# Chlorocebus sabaeus CALR Calreticulin [A0A0D9R2H5]

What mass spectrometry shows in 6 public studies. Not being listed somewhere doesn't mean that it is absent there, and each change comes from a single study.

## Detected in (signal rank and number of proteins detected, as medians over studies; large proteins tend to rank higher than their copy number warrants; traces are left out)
• COS-7 cells | no. 160 of 7900 (1 study)
• Vero E6 cells (Chlorocebus sabaeus with Severe acute respiratory syndrome coronavirus 2) | no. 73 of 1600 (5 studies, 60 to 83)
• Vero E6 cells | no. 250 of 5100 (2 studies, 88 to 400)